ZEAMMB73_Zm00001d051685 (ADP,ATP carrier protein 2, mitochondrial) in Zea mays

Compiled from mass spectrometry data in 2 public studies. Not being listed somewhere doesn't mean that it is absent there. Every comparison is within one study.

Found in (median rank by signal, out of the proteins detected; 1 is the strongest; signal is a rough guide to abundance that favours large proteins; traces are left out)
* root; no. 620 of 2200 (1 study)
* embryo; no. 730 of 1700 (1 study)

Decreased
* mature zygotic embryos of maize Tuxpeño VS-535 vs immature zygotic embryos of maize Tuxpeño VS-535 | mature embryo vs immature embryo | quantified only in Immature embryo (n=3)